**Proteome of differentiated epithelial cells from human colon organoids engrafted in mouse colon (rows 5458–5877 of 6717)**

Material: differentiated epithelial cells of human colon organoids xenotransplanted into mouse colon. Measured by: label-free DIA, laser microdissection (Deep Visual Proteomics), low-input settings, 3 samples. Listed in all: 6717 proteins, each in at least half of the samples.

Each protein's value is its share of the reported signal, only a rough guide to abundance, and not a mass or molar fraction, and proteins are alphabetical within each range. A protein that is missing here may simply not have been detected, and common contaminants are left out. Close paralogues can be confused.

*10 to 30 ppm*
Gene name	Protein name
A1CF	APOBEC1 complementation factor
AAGAB	Alpha- and gamma-adaptin-binding protein p34
AAR2	Protein AAR2 homolog
ABCD1	ATP-binding cassette sub-family D member 1
ABL1	Tyrosine-protein kinase ABL1
ACTR3B	Actin-related protein 3B
ACTR8	Actin-related protein 8
AKT1	RAC-alpha serine/threonine-protein kinase
ALG14	UDP-N-acetylglucosamine transferase subunit ALG14
ALKBH4	Alpha-ketoglutarate-dependent dioxygenase alkB homolog 4
ANAPC1	Anaphase-promoting complex subunit 1
ANAPC4	Anaphase-promoting complex subunit 4
ANK1	Ankyrin-1
ANKRD12	Ankyrin repeat domain-containing protein 12
ANKRD13A	Ankyrin repeat domain-containing protein 13A
ANKZF1	tRNA endonuclease ANKZF1
ANLN	Anillin
AP1S3	AP-1 complex subunit sigma-3
APLP2	Amyloid beta precursor like protein 2
APTX	Aprataxin
ARB2A	Cotranscriptional regulator ARB2A
ARHGAP25	Rho GTPase-activating protein 25
ARHGEF40	Rho guanine nucleotide exchange factor 40
ARID1B	AT-rich interactive domain-containing protein 1B
ARID2	AT-rich interactive domain-containing protein 2
ARIH2	E3 ubiquitin-protein ligase ARIH2
ARVCF	Splicing regulator ARVCF
ASB9	Ankyrin repeat and SOCS box protein 9
ATE1	Arginyl-tRNA--protein transferase 1
ATG2B	Autophagy-related protein 2 homolog B
ATP6V0A2	V-type proton ATPase 116 kDa subunit a 2
ATPAF2	ATP synthase mitochondrial F1 complex assembly factor 2
ATRX	Transcriptional regulator ATRX
B3GALT5	Beta-1,3-galactosyltransferase 5
BAZ2A	Bromodomain adjacent to zinc finger domain protein 2A
BIRC2	Baculoviral IAP repeat-containing protein 2
BLOC1S6	Biogenesis of lysosome-related organelles complex 1 subunit 6
BOLA3	BolA-like protein 3
BRD8	Bromodomain-containing protein 8
BTAF1	TATA-binding protein-associated factor 172
BTD	Biotinidase
BTNL8	Butyrophilin-like protein 8
BUD13	BUD13 homolog
C1orf122	Uncharacterized protein C1orf122
C1orf198	Uncharacterized protein C1orf198
C1orf52	UPF0690 protein C1orf52
C2orf49	Ashwin
C2orf88	Small membrane A-kinase anchor protein
C5orf22	UPF0489 protein C5orf22
CA6	Carbonic anhydrase 6
CAAP1	Caspase activity and apoptosis inhibitor 1
CBL	E3 ubiquitin-protein ligase CBL
CDC16	Cell division cycle protein 16 homolog
CDC42EP1	Cdc42 effector protein 1
CDK13	Cyclin-dependent kinase 13
CDKN2AIPNL	CDKN2AIP N-terminal-like protein
CENPB	Major centromere autoantigen B
CENPV	Centromere protein V
CGREF1	Cell growth regulator with EF hand domain protein 1
CHTF18	Chromosome transmission fidelity protein 18 homolog
CHUK	Inhibitor of nuclear factor kappa-B kinase subunit alpha
CLCN7	H(+)/Cl(-) exchange transporter 7
CLIC3	Chloride intracellular channel protein 3
CLN5	Bis(monoacylglycero)phosphate synthase CLN5
CMPK2	UMP-CMP kinase 2, mitochondrial
CNNM2	Metal transporter CNNM2
CNOT4	CCR4-NOT transcription complex subunit 4
COMMD7	COMM domain-containing protein 7
CPB2	Carboxypeptidase B2
CPM	Carboxypeptidase M
CPQ	Carboxypeptidase Q
CRADD	Death domain-containing protein CRADD
CRB3	Protein crumbs homolog 3
CRBN	Protein cereblon
CRLF3	Cytokine receptor-like factor 3
CROT	Peroxisomal carnitine O-octanoyltransferase
CRYBG2	Beta/gamma crystallin domain-containing protein 2
CTNNBIP1	Beta-catenin-interacting protein 1
CTU2	Cytoplasmic tRNA 2-thiolation protein 2
CYB561	Transmembrane ascorbate-dependent reductase CYB561
CYFIP2	Cytoplasmic FMR1-interacting protein 2
D2HGDH	D-2-hydroxyglutarate dehydrogenase, mitochondrial
DAAM1	Disheveled-associated activator of morphogenesis 1
DCAF5	DDB1- and CUL4-associated factor 5
DENND1A	DENN domain-containing protein 1A
DERL3	Derlin-3
DGUOK	Deoxyguanosine kinase, mitochondrial
DIMT1	Dimethyladenosine transferase
DIPK2A	Divergent protein kinase domain 2A
DMAC2	Distal membrane-arm assembly complex protein 2
DNAJB14	DnaJ homolog subfamily B member 14
DNAJC16	DnaJ homolog subfamily C member 16
DNAJC30	DnaJ homolog subfamily C member 30, mitochondrial
DNTTIP2	Deoxynucleotidyltransferase terminal-interacting protein 2
DOCK10	Dedicator of cytokinesis protein 10
DUOX2	Dual oxidase 2
DVL3	Segment polarity protein dishevelled homolog DVL-3
EEPD1	Endonuclease/exonuclease/phosphatase family domain-containing protein 1
EHMT1	Histone-lysine N-methyltransferase EHMT1
EIF4ENIF1	Eukaryotic translation initiation factor 4E transporter
ENOPH1	Enolase-phosphatase E1
EPB41L3	Band 4.1-like protein 3
EPHB4	Ephrin type-B receptor 4
EPN2	Epsin-2
ERBB3	Receptor tyrosine-protein kinase erbB-3
ERCC6	DNA excision repair protein ERCC-6
ERICH1	Glutamate-rich protein 1
FAM118B	Protein FAM118B
FAM168A	Protein FAM168A
FAM169A	Soluble lamin-associated protein of 75 kDa
FAM171A1	Protein FAM171A1
FAM20B	Glycosaminoglycan xylosylkinase
FAM234A	Protein FAM234A
FAM8A1	Protein FAM8A1
FBXO21	F-box only protein 21
FBXO4	F-box only protein 4
FBXO7	F-box only protein 7
FOXK2	Forkhead box protein K2
FOXP4	Forkhead box protein P4
FYTTD1	UAP56-interacting factor
GALNT10	Polypeptide N-acetylgalactosaminyltransferase 10
GATM	Glycine amidinotransferase, mitochondrial
GDAP1	Ganglioside-induced differentiation-associated protein 1
GET1	Guided entry of tail-anchored proteins factor 1
GGPS1	Geranylgeranyl pyrophosphate synthase
GNG10	Guanine nucleotide-binding protein G(I)/G(S)/G(O) subunit gamma-10
GNL3L	Guanine nucleotide-binding protein-like 3-like protein
GNPAT	Dihydroxyacetone phosphate acyltransferase
GNS	N-acetylglucosamine-6-sulfatase
GPBP1L1	Vasculin-like protein 1
GPC4	Glypican-4
GPR108	Protein GPR108
GRHL2	Grainyhead-like protein 2 homolog
GRN	Progranulin
GSPT2	Eukaryotic peptide chain release factor GTP-binding subunit ERF3B
GUCY1A1	Guanylate cyclase soluble subunit alpha-1
GUCY1B1	Guanylate cyclase soluble subunit beta-1
HABP4	Intracellular hyaluronan-binding protein 4
HAUS6	HAUS augmin-like complex subunit 6
HDDC2	5'-deoxynucleotidase HDDC2
HELZ2	3'-5' exoribonuclease HELZ2
HEPACAM2	HEPACAM family member 2
HK3	Hexokinase-3
HMG20B	SWI/SNF-related matrix-associated actin-dependent regulator of chromatin subfamily E member 1-related
HPF1	Histone PARylation factor 1
HSDL1	Inactive hydroxysteroid dehydrogenase-like protein 1
HSPA12A	Heat shock 70 kDa protein 12A
HSPA12B	Heat shock 70 kDa protein 12B
HSPA13	Heat shock 70 kDa protein 13
HSPBAP1	HSPB1-associated protein 1
IFT74	Intraflagellar transport protein 74 homolog
IGSF8	Immunoglobulin superfamily member 8
IKBKB	Inhibitor of nuclear factor kappa-B kinase subunit beta
INPP5K	Inositol polyphosphate 5-phosphatase K
INTS12	Integrator complex subunit 12
INTS2	Integrator complex subunit 2
INTS4	Integrator complex subunit 4
INTS8	Integrator complex subunit 8
IPO8	Importin-8
IQGAP3	Ras GTPase-activating-like protein IQGAP3
IRF2	Interferon regulatory factor 2
IRF2BPL	Probable E3 ubiquitin-protein ligase IRF2BPL
ITPRIP	Inositol 1,4,5-trisphosphate receptor-interacting protein
IYD	Iodotyrosine deiodinase 1
JMJD7	Bifunctional peptidase and (3S)-lysyl hydroxylase JMJD7
JUND	Transcription factor JunD
KATNB1	Katanin p80 WD40 repeat-containing subunit B1
KCNN4	Intermediate conductance calcium-activated potassium channel protein 4
KCTD5	BTB/POZ domain-containing protein KCTD5
KDELR1	ER lumen protein-retaining receptor 1
KIF15	Kinesin-like protein KIF15
KIF2C	Kinesin-like protein KIF2C
KIF3A	Kinesin-like protein KIF3A
KLC2	Kinesin light chain 2
KLK1	Kallikrein-1
KNTC1	Kinetochore-associated protein 1
LDHD	Probable D-lactate dehydrogenase, mitochondrial
LDLR	Low-density lipoprotein receptor
LIMCH1	LIM and calponin homology domains-containing protein 1
LOXL4	Lysyl oxidase homolog 4
LPIN1	Phosphatidate phosphatase LPIN1
LRCH3	DISP complex protein LRCH3
LRRC15	Leucine-rich repeat-containing protein 15
LRRC75A	Leucine-rich repeat-containing protein 75A
LRRC8D	Volume-regulated anion channel subunit LRRC8D
LTV1	Protein LTV1 homolog
LYRM7	Complex III assembly factor LYRM7
LYSMD2	LysM and putative peptidoglycan-binding domain-containing protein 2
MACC1	Metastasis-associated in colon cancer protein 1
MAGED1	Melanoma-associated antigen D1
MAP2K7	Dual specificity mitogen-activated protein kinase kinase 7
MAP4K5	Mitogen-activated protein kinase kinase kinase kinase 5
MAP7D1	MAP7 domain-containing protein 1
MARCHF5	E3 ubiquitin-protein ligase MARCHF5
MCF2L	Guanine nucleotide exchange factor DBS
MECP2	Methyl-CpG-binding protein 2
MED23	Mediator of RNA polymerase II transcription subunit 23
MEF2D	Myocyte-specific enhancer factor 2D
METTL16	RNA N(6)-adenosine-methyltransferase METTL16
MFSD9	Major facilitator superfamily domain-containing protein 9
MGST1	Microsomal glutathione S-transferase 1
MID1	E3 ubiquitin-protein ligase Midline-1
MLLT1	Protein ENL
MLST8	Target of rapamycin complex subunit LST8
MPP1	55 kDa erythrocyte membrane protein
MRPL42	Large ribosomal subunit protein mL42
MRPS17	Small ribosomal subunit protein uS17m
MRPS18C	Small ribosomal subunit protein bS18m
MRTFB	Myocardin-related transcription factor B
MSTO1	Protein misato homolog 1
MTA1	Metastasis-associated protein MTA1
MTCL1	Microtubule cross-linking factor 1
MTERF4	Transcription termination factor 4, mitochondrial
MTMR1	Phosphatidylinositol-3-phosphate phosphatase MTMR1
MTMR2	Phosphatidylinositol-3,5-bisphosphate 3-phosphatase MTMR2
MXRA7	Matrix-remodeling-associated protein 7
MYCBP2	E3 ubiquitin-protein ligase MYCBP2
MYO1F	Unconventional myosin-If
MYO5A	Unconventional myosin-Va
MYZAP	Myocardial zonula adherens protein
N4BP1	NEDD4-binding protein 1
NAA30	N-alpha-acetyltransferase 30
NADK	NAD kinase
NAT2	Arylamine N-acetyltransferase 2
NAV1	Neuron navigator 1
NCAPH	Condensin complex subunit 2
NCF2	Neutrophil cytosol factor 2
NDUFA1	NADH dehydrogenase [ubiquinone] 1 alpha subcomplex subunit 1
NDUFAB1	Acyl carrier protein, mitochondrial
NDUFAF6	NADH dehydrogenase (ubiquinone) complex I, assembly factor 6
NFRKB	Nuclear factor related to kappa-B-binding protein
NGDN	Neuroguidin
NHEJ1	Non-homologous end-joining factor 1
NIP7	60S ribosome subunit biogenesis protein NIP7 homolog
NOL10	Nucleolar protein 10
NOMO2	BOS complex subunit NOMO2
NPM3	Nucleoplasmin-3
NRBF2	Nuclear receptor-binding factor 2
NRF1	Nuclear respiratory factor 1
NSA2	Ribosome biogenesis protein NSA2 homolog
NSMCE3	Non-structural maintenance of chromosomes element 3 homolog
NUDT1	Oxidized purine nucleoside triphosphate hydrolase
NUMBL	Numb-like protein
NXPE1	NXPE family member 1
OLFML3	Olfactomedin-like protein 3
ORC5	Origin recognition complex subunit 5
OSBPL5	Oxysterol-binding protein-related protein 5
OTUD7B	OTU domain-containing protein 7B
OTULIN	Ubiquitin thioesterase otulin
OXNAD1	Oxidoreductase NAD-binding domain-containing protein 1
PALM2AKAP2	PALM2-AKAP2 fusion protein
PAM	Peptidyl-glycine alpha-amidating monooxygenase
PAQR8	Membrane progestin receptor beta
PARG	Poly(ADP-ribose) glycohydrolase
PARL	Presenilin-associated rhomboid-like protein, mitochondrial
PCSK5	Proprotein convertase subtilisin/kexin type 5
PECR	Peroxisomal trans-2-enoyl-CoA reductase
PGK2	Phosphoglycerate kinase 2
PGPEP1	Pyroglutamyl-peptidase 1
PHF8	Histone lysine demethylase PHF8
PHIP	PH-interacting protein
PI4KB	Phosphatidylinositol 4-kinase beta
PIBF1	Progesterone-induced-blocking factor 1
PIGN	GPI ethanolamine phosphate transferase 1
PIGU	GPI-anchor transamidase component PIGU
PKN1	Serine/threonine-protein kinase N1
PLK1	Serine/threonine-protein kinase PLK1
PLXDC2	Plexin domain-containing protein 2
PMF1	Polyamine-modulated factor 1
POLD4	DNA polymerase delta subunit 4
POLR2G	DNA-directed RNA polymerase II subunit RPB7
POLR3B	DNA-directed RNA polymerase III subunit RPC2
POLR3E	DNA-directed RNA polymerase III subunit RPC5
POMP	Proteasome maturation protein
POP4	Ribonuclease P protein subunit p29
PPIP5K1	Inositol hexakisphosphate and diphosphoinositol-pentakisphosphate kinase 1
PPM1H	Protein phosphatase 1H
PPP1R13B	Apoptosis-stimulating of p53 protein 1
PPP2CB	Serine/threonine-protein phosphatase 2A catalytic subunit beta isoform
PPP4R2	Serine/threonine-protein phosphatase 4 regulatory subunit 2
PRB4	Basic salivary proline-rich protein 4
PRKAR2B	cAMP-dependent protein kinase type II-beta regulatory subunit
PRR15L	Proline-rich protein 15-like protein
PTCD1	Pentatricopeptide repeat-containing protein 1, mitochondrial
PTPN2	Tyrosine-protein phosphatase non-receptor type 2
PTPN9	Tyrosine-protein phosphatase non-receptor type 9
PTRH1	Peptidyl-tRNA hydrolase
PXK	PX domain-containing protein kinase-like protein
PXMP4	Peroxisomal membrane protein 4
QSOX2	Sulfhydryl oxidase 2
QTRT2	Queuine tRNA-ribosyltransferase accessory subunit 2
RAB3IP	Rab-3A-interacting protein
RAD18	E3 ubiquitin-protein ligase RAD18
RANBP10	Ran-binding protein 10
RAP2A	Ras-related protein Rap-2a
RASIP1	Ras-interacting protein 1
RAVER2	Ribonucleoprotein PTB-binding 2
RB1	Retinoblastoma-associated protein
RBBP6	E3 ubiquitin-protein ligase RBBP6
RBMS1	RNA-binding motif, single-stranded-interacting protein 1
RERE	Arginine-glutamic acid dipeptide repeats protein
RFC1	Replication factor C subunit 1
RFX1	MHC class II regulatory factor RFX1
RIF1	Telomere-associated protein RIF1
RIOX2	Ribosomal oxygenase 2
RMND1	Required for meiotic nuclear division protein 1 homolog
RNASEH2A	Ribonuclease H2 subunit A
RNF14	E3 ubiquitin-protein ligase RNF14
RNF170	E3 ubiquitin-protein ligase RNF170
RNF2	E3 ubiquitin-protein ligase RING2
RNF25	E3 ubiquitin-protein ligase RNF25
RPAP1	RNA polymerase II-associated protein 1
RPP25L	Ribonuclease P protein subunit p25-like protein
RPP40	Ribonuclease P protein subunit p40
RPS19BP1	Active regulator of SIRT1
RSL24D1	Probable ribosome biogenesis protein RLP24
RSRC1	Serine/Arginine-related protein 53
RUNDC1	RUN domain-containing protein 1
SAMD1	Sterile alpha motif domain-containing protein 1
SCARB1	Scavenger receptor class B member 1
SDHC	Succinate dehydrogenase cytochrome b560 subunit, mitochondrial
SEMA4G	Semaphorin-4G
SENP3	Sentrin-specific protease 3
SFSWAP	Splicing factor, suppressor of white-apricot homolog
SHANK2	SH3 and multiple ankyrin repeat domains protein 2
SHKBP1	SH3KBP1-binding protein 1
SIKE1	Suppressor of IKBKE 1
SIRT2	NAD-dependent protein deacetylase sirtuin-2
SIRT6	NAD-dependent protein deacylase sirtuin-6
SLC12A4	Solute carrier family 12 member 4
SLC16A3	Monocarboxylate transporter 4
SLC27A1	Long-chain fatty acid transport protein 1
SLC30A5	Proton-coupled zinc antiporter SLC30A5
SLC30A6	Zinc transporter 6
SLC44A3	Choline transporter-like protein 3
SLC4A1AP	Kanadaptin
SLC9A9	Sodium/hydrogen exchanger 9
SLX9	Ribosome biogenesis protein SLX9 homolog
SMAD3	Mothers against decapentaplegic homolog 3
SMC5	Structural maintenance of chromosomes protein 5
SMC6	Structural maintenance of chromosomes protein 6
SMG1	Serine/threonine-protein kinase SMG1
SMG7	Nonsense-mediated mRNA decay factor SMG7
SMNDC1	Survival of motor neuron-related-splicing factor 30
SMPDL3B	Acid sphingomyelinase-like phosphodiesterase 3b
SMYD3	Histone-lysine N-methyltransferase SMYD3
SNRNP27	U4/U6.U5 small nuclear ribonucleoprotein 27 kDa protein
SNX33	Sorting nexin-33
SPG11	Spatacsin
SRA1	Steroid receptor RNA activator 1
SSU72	RNA polymerase II subunit A C-terminal domain phosphatase SSU72
STAU2	Double-stranded RNA-binding protein Staufen homolog 2
STK11IP	Serine/threonine-protein kinase 11-interacting protein
SUGP2	SURP and G-patch domain-containing protein 2
TAF10	Transcription initiation factor TFIID subunit 10
TAF2	Transcription initiation factor TFIID subunit 2
TAF5	Transcription initiation factor TFIID subunit 5
TARBP1	tRNA (guanosine(18)-2'-O)-methyltransferase TARBP1
TBC1D10B	TBC1 domain family member 10B
TBCK	TBC domain-containing protein kinase-like protein
TCEAL4	Transcription elongation factor A protein-like 4
TERF2	Telomeric repeat-binding factor 2
TESC	Calcineurin B homologous protein 3
THBS3	Thrombospondin-3
TIMM10B	Mitochondrial import inner membrane translocase subunit Tim10 B
TIMMDC1	Complex I assembly factor TIMMDC1, mitochondrial
TMCC3	Transmembrane and coiled-coil domain protein 3
TMEM102	Transmembrane protein 102
TMEM230	Transmembrane protein 230
TMEM59	Transmembrane protein 59
TMEM68	DGAT1/2-independent enzyme synthesizing storage lipids
TNFRSF11A	Tumor necrosis factor receptor superfamily member 11A
TNK1	Non-receptor tyrosine-protein kinase TNK1
TOR2A	Torsin-2A
TPCN1	Two pore channel protein 1
TPRKB	EKC/KEOPS complex subunit TPRKB
TPX2	Targeting protein for Xklp2
TRAF4	TNF receptor-associated factor 4
TRAFD1	TRAF-type zinc finger domain-containing protein 1
TRIM14	Tripartite motif-containing protein 14
TRIM33	E3 ubiquitin-protein ligase TRIM33
TRIM65	E3 ubiquitin-protein ligase TRIM65
TRIP6	Thyroid receptor-interacting protein 6
TRMT1L	tRNA (guanine(27)-N(2))-dimethyltransferase
TSC2	Tuberin
TSEN34	tRNA-splicing endonuclease subunit Sen34
TSSC4	U5 small nuclear ribonucleoprotein TSSC4
TTC39B	Tetratricopeptide repeat protein 39B
TUBB4A	Tubulin beta-4A chain
TUBGCP4	Gamma-tubulin complex component 4
TUSC2	Tumor suppressor candidate 2
TXNL4A	Thioredoxin-like protein 4A
TYMS	Thymidylate synthase
UBE2B	Ubiquitin-conjugating enzyme E2 B
UGGT2	UDP-glucose:glycoprotein glucosyltransferase 2
UHRF2	E3 ubiquitin-protein ligase UHRF2
UNC93B1	Protein unc-93 homolog B1
UNG	Uracil-DNA glycosylase
UPF3B	Regulator of nonsense transcripts 3B
UQCC1	Ubiquinol-cytochrome c reductase complex assembly factor 1
URGCP	Up-regulator of cell proliferation
UTP15	U3 small nucleolar RNA-associated protein 15 homolog
UXS1	UDP-glucuronic acid decarboxylase 1
VAMP2	Vesicle-associated membrane protein 2
VPS13D	Intermembrane lipid transfer protein VPS13D
VPS41	Vacuolar protein sorting-associated protein 41 homolog
VPS72	Vacuolar protein sorting-associated protein 72 homolog
WDR6	tRNA (34-2'-O)-methyltransferase regulator WDR6
WDR89	WD repeat-containing protein 89
YEATS4	YEATS domain-containing protein 4
ZAP70	Tyrosine-protein kinase ZAP-70
ZBTB7A	Zinc finger and BTB domain-containing protein 7A
ZC3HC1	Zinc finger C3HC-type protein 1
ZFAND6	AN1-type zinc finger protein 6
ZFP91	E3 ubiquitin-protein ligase ZFP91
ZMYND8	MYND-type zinc finger-containing chromatin reader ZMYND8
ZNF292	Zinc finger protein 292
ZNF318	Zinc finger protein 318
ZNRF2	E3 ubiquitin-protein ligase ZNRF2
ZSWIM8	Zinc finger SWIM domain-containing protein 8